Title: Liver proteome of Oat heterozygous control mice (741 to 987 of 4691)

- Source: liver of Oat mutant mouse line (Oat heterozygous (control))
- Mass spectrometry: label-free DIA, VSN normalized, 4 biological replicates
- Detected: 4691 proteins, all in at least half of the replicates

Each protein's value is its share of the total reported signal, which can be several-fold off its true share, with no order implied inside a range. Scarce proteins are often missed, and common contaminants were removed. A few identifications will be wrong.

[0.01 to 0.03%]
Gene,Description
Aadat,"Kynurenine/alpha-aminoadipate aminotransferase, mitochondrial"
Abca8b,ABC-type organic anion transporter ABCA8B
Acot12,Acetyl-coenzyme A thioesterase
Acot2,"Acyl-coenzyme A thioesterase 2, mitochondrial"
Acot4,Peroxisomal succinyl-coenzyme A thioesterase
Acsl6,Long-chain-fatty-acid--CoA ligase 6
Acsm3,"Acyl-coenzyme A synthetase ACSM3, mitochondrial"
Acsm5,"Acyl-coenzyme A synthetase ACSM5, mitochondrial"
Actn1,Alpha-actinin-1
Acy1,Aminoacylase-1
Agmat,"Guanidino acid hydrolase, mitochondrial"
Agpat3,1-acyl-sn-glycerol-3-phosphate acyltransferase gamma
Ahnak,AHNAK nucleoprotein (desmoyokin)
Ahsa1,Activator of 90 kDa heat shock protein ATPase homolog 1
Anxa1,Annexin A1
Apeh,Acylamino-acid-releasing enzyme
Apmap,Adipocyte plasma membrane-associated protein
Apool,MICOS complex subunit Mic27
Aprt,Adenine phosphoribosyltransferase
Arfgap2,ADP-ribosylation factor GTPase-activating protein 2
Arpc2,Actin-related protein 2/3 complex subunit 2
Asgr1,Asialoglycoprotein receptor 1
Asph,Aspartyl/asparaginyl beta-hydroxylase
Atl3,Atlastin-3
Atp1b1,Sodium/potassium-transporting ATPase subunit beta-1
Atp5mg,"ATP synthase F(0) complex subunit g, mitochondrial"
Babam2,BRISC and BRCA1-A complex member 2
Blmh,Bleomycin hydrolase
Blvra,Biliverdin reductase A
Ca2,Carbonic anhydrase 2
Calm1,Calmodulin-1
Cap1,Adenylyl cyclase-associated protein 1
Caprin1,Caprin-1
Capza2,F-actin-capping protein subunit alpha-2
Carmil1,F-actin-uncapping protein LRRC16A
Cars1,"Cysteine--tRNA ligase, cytoplasmic"
Cfl1,Cofilin-1
Chchd3,MICOS complex subunit Mic19
Ckb,Creatine kinase B-type
Clpx,"ATP-dependent clpX-like chaperone, mitochondrial"
Cmbl,Carboxymethylenebutenolidase homolog
Col14a1,Collagen alpha-1(XIV) chain
Copz1,Coatomer subunit zeta-1
Cotl1,Coactosin-like protein
Cox6c,Cytochrome c oxidase subunit 6C
Cp,Ceruloplasmin
Cpq,Carboxypeptidase Q
Cse1l,Exportin-2
Ctnnb1,Catenin beta-1
Cyb5b,Cytochrome b5 type B
Cyp2c23,Cytochrome P450 2C44
Cyp2c37,Cytochrome P450 2C37
Cyp2g1,"Cytochrome P450, family 2, subfamily g, polypeptide 1"
Cyp2t4,"Cytochrome P450, family 2, subfamily t, polypeptide 4"
Cyp3a13,Cytochrome P450 3A13
Cyp3a16,Cytochrome P450 3A16
Cyp8b1,7-alpha-hydroxycholest-4-en-3-one 12-alpha-hydroxylase
Ddi2,Protein DDI1 homolog 2
Ddx1,ATP-dependent RNA helicase DDX1
Ddx39b,Spliceosome RNA helicase Ddx39b
Ddx3x,ATP-dependent RNA helicase DDX3X
Dhcr24,Delta(24)-sterol reductase
Dhdh,"Trans-1,2-dihydrobenzene-1,2-diol dehydrogenase"
Dhtkd1,2-oxoadipate dehydrogenase complex component E1
Dhx15,ATP-dependent RNA helicase DHX15
Dnajb11,DnaJ homolog subfamily B member 11
Dnm1l,Dynamin-1-like protein
Dpp3,Dipeptidyl peptidase 3
Dpp4,Dipeptidyl peptidase 4
Eif2a,Eukaryotic translation initiation factor 2A
Eif2s2,Eukaryotic translation initiation factor 2 subunit 2
Eif3d,Eukaryotic translation initiation factor 3 subunit D
Eif3l,Eukaryotic translation initiation factor 3 subunit L
Eif4h,Eukaryotic translation initiation factor 4H
Elavl1,ELAV-like protein 1
Endog,"Endonuclease G, mitochondrial"
Etf1,Eukaryotic peptide chain release factor subunit 1
Ewsr1,RNA-binding protein EWS
Faah,Fatty-acid amide hydrolase 1
Fads1,Acyl-CoA (8-3)-desaturase
Farsb,Phenylalanine--tRNA ligase beta subunit
Fbl,rRNA 2'-O-methyltransferase fibrillarin
Fdps,Farnesyl pyrophosphate synthase
Fermt2,Fermitin family homolog 2
Fxyd1,Phospholemman
G3bp1,Ras GTPase-activating protein-binding protein 1
Gars1,Glycine--tRNA ligase
Gatd3,"Glutamine amidotransferase-like class 1 domain-containing protein 3, mitochondrial"
Gbe1,"1,4-alpha-glucan-branching enzyme"
Gc,Vitamin D-binding protein
Gdi1,Rab GDP dissociation inhibitor alpha
Gfus,GDP-L-fucose synthase
Glrx3,Glutaredoxin-3
Gnai2,Guanine nucleotide-binding protein G(i) subunit alpha-2
Gnpnat1,Glucosamine 6-phosphate N-acetyltransferase
Gpt,Alanine aminotransferase 1
Grpel1,"GrpE protein homolog 1, mitochondrial"
Gykl1,Glycerol kinase-like 1
H1-1,Histone H1.1
Hagh,"Hydroxyacylglutathione hydrolase, mitochondrial"
Hars1,"Histidine--tRNA ligase, cytoplasmic"
Hebp1,Heme-binding protein 1
Hmgb2,High mobility group protein B2
Hmgcs1,"Hydroxymethylglutaryl-CoA synthase, cytoplasmic"
Hprt1,Hypoxanthine-guanine phosphoribosyltransferase
Hsd17b12,Very-long-chain 3-oxoacyl-CoA reductase
Hsd3b1,3 beta-hydroxysteroid dehydrogenase/Delta 5-->4-isomerase type 1
Hspa4l,Heat shock 70 kDa protein 4L
Iars2,"Isoleucine--tRNA ligase, mitochondrial"
Ide,Insulin-degrading enzyme
Irgm1,Immunity-related GTPase family M protein 1
Isoc1,Isochorismatase domain-containing protein 1
Isoc2a,Isochorismatase domain-containing protein 2A
Itgb1,Integrin beta-1
Iyd,Iodotyrosine deiodinase 1
Kars1,Lysine--tRNA ligase
Kif13b,Kinesin family member 13B
Kif5b,Kinesin-1 heavy chain
Kyat1,Kynurenine--oxoglutarate transaminase 1
Lamp2,Lysosome-associated membrane glycoprotein 2
Lcat,Phosphatidylcholine-sterol acyltransferase
Letm1,Mitochondrial proton/calcium exchanger protein
Lipa,Lysosomal acid lipase/cholesteryl ester hydrolase
Lpp,Lipoma-preferred partner homolog
Lrpap1,Alpha-2-macroglobulin receptor-associated protein
Lss,Lanosterol synthase
Macf1,"Microtubule-actin cross-linking factor 1, isoforms 1/2/3/4"
Man2a1,Alpha-mannosidase 2
Man2b1,Lysosomal alpha-mannosidase
Maoa,Amine oxidase [flavin-containing] A
Map4,Microtubule-associated protein 4
Mbl2,Mannose-binding protein C
Mettl26,Methyltransferase-like 26
Mlycd,"Malonyl-CoA decarboxylase, mitochondrial"
Mogs,Mannosyl-oligosaccharide glucosidase
Mrc1,Macrophage mannose receptor 1
Msn,Moesin
Mtarc1,Mitochondrial amidoxime-reducing component 1
Mtatp8,ATP synthase F(0) complex subunit 8
Mtdh,Protein LYRIC
Myl12b,Myosin regulatory light chain 12B
Myo1c,Unconventional myosin-Ic
Naga,Alpha-N-acetylgalactosaminidase
Nap1l1,Nucleosome assembly protein 1-like 1
Napa,Alpha-soluble NSF attachment protein
Ndrg3,Protein NDRG3
Ndufa12,NADH dehydrogenase [ubiquinone] 1 alpha subcomplex subunit 12
Ndufb10,NADH dehydrogenase [ubiquinone] 1 beta subcomplex subunit 10
Ndufb3,NADH dehydrogenase [ubiquinone] 1 beta subcomplex subunit 3
Ndufb4,NADH dehydrogenase [ubiquinone] 1 beta subcomplex subunit 4
Ndufb5,"NADH dehydrogenase [ubiquinone] 1 beta subcomplex subunit 5, mitochondrial"
Ndufb8,"NADH dehydrogenase [ubiquinone] 1 beta subcomplex subunit 8, mitochondrial"
Ndufs4,"NADH dehydrogenase [ubiquinone] iron-sulfur protein 4, mitochondrial"
Ndufs7,"NADH dehydrogenase [ubiquinone] iron-sulfur protein 7, mitochondrial"
Nedd4,E3 ubiquitin-protein ligase NEDD4
Nomo1,BOS complex subunit NOMO1
Nono,Non-POU domain-containing octamer-binding protein
Nsfl1c,NSFL1 cofactor p47
Nudc,Nuclear migration protein nudC
Opa1,"Dynamin-like GTPase OPA1, mitochondrial"
Oplah,5-oxoprolinase
Otub1,Ubiquitin thioesterase OTUB1
Paics,Bifunctional phosphoribosylaminoimidazole carboxylase/phosphoribosylaminoimidazole succinocarboxamide synthetase
Pbld2,Phenazine biosynthesis-like domain-containing protein 2
Pbrm1,Protein polybromo-1
Pcbp2,Poly(rC)-binding protein 2
Pcyt2,Ethanolamine-phosphate cytidylyltransferase
Pdcd6ip,Programmed cell death 6-interacting protein
Pdxdc1,Pyridoxal-dependent decarboxylase domain-containing protein 1
Plg,Plasminogen
Pls3,Plastin-3
Pm20d1,N-fatty-acyl-amino acid synthase/hydrolase PM20D1
Poldip2,Polymerase delta-interacting protein 2
Ppa2,"Inorganic pyrophosphatase 2, mitochondrial"
Ppp2ca,Serine/threonine-protein phosphatase 2A catalytic subunit alpha isoform
Psma2,Proteasome subunit alpha type-2
Psma4,Proteasome subunit alpha type-4
Psmb2,Proteasome subunit beta type-2
Psmb4,Proteasome subunit beta type-4
Psmb6,Proteasome subunit beta type-6
Psmb8,Proteasome subunit beta type-8
Psmc1,26S proteasome regulatory subunit 4
Psmc6,26S proteasome regulatory subunit 10B
Psmd13,26S proteasome non-ATPase regulatory subunit 13
Psmd14,26S proteasome non-ATPase regulatory subunit 14
Psmd4,26S proteasome non-ATPase regulatory subunit 4
Ptbp1,Polypyrimidine tract-binding protein 1
Pxmp2,Peroxisomal membrane protein 2
Qars1,Glutamine--tRNA ligase
Rab18,Ras-related protein Rab-18
Rdh5,Retinol dehydrogenase 5
Rdx,Radixin
Rmdn3,Regulator of microtubule dynamics protein 3
Rpl31,Large ribosomal subunit protein eL31
Rpl38,Large ribosomal subunit protein eL38
Rps12,Small ribosomal subunit protein eS12
Rps17,Small ribosomal subunit protein eS17
Rps20,Small ribosomal subunit protein uS10
Ruvbl2,RuvB-like 2
Sacm1l,Phosphatidylinositol-3-phosphatase SAC1
Sar1b,Small COPII coat GTPase SAR1B
Scly,Selenocysteine lyase
Sec11a,Signal peptidase complex catalytic subunit SEC11A
Selenbp2,Selenium-binding protein 2
Sephs2,"Selenide, water dikinase 2"
Septin7,Septin-7
Serpina1d,Alpha-1-antitrypsin 1-4
Set,Protein SET
Sf3b3,Splicing factor 3B subunit 3
Sgpl1,Sphingosine-1-phosphate lyase 1
Skp1,S-phase kinase-associated protein 1
Slc16a1,Monocarboxylate transporter 1
Slc25a1,"Tricarboxylate transport protein, mitochondrial"
Slc25a22,Mitochondrial glutamate carrier 1
Snrnp200,U5 small nuclear ribonucleoprotein 200 kDa helicase
Snx5,Sorting nexin-5
Soat2,Sterol O-acyltransferase 2
Sptbn2,Spectrin beta chain
Srm,Spermidine synthase
Srsf2,Serine/arginine-rich splicing factor 2
Srsf3,Serine/arginine-rich splicing factor 3
Ssr1,Translocon-associated protein subunit alpha
Stat1,Signal transducer and activator of transcription 1
Stat3,Signal transducer and activator of transcription 3
Syncrip,Heterogeneous nuclear ribonucleoprotein Q
Tardbp,TAR DNA-binding protein 43
Thnsl2,Threonine synthase-like 2
Tmed10,Transmembrane emp24 domain-containing protein 10
Tmem14c,Transmembrane protein 14C
Tomm70,Mitochondrial import receptor subunit TOM70
Tpp2,Tripeptidyl-peptidase 2
Tpt1,Translationally-controlled tumor protein
Txnl1,Thioredoxin-like protein 1
Ube2k,Ubiquitin-conjugating enzyme E2 K
Ugt1a6,UDP-glucuronosyltransferase 1A6
Ugt1a6b,UDP-glucuronosyltransferase
Ugt2b1,UDP-glucuronosyltransferase
Upf1,Regulator of nonsense transcripts 1
Uqcrq,Cytochrome b-c1 complex subunit 8
Urod,Uroporphyrinogen decarboxylase
Uso1,General vesicular transport factor p115
Utrn,Utrophin
Vwa5a,von Willebrand factor A domain-containing protein 5A
Xylb,Xylulose kinase
Yars1,"Tyrosine--tRNA ligase, cytoplasmic"
Yif1b,Protein YIF1B
Ywhah,14-3-3 protein eta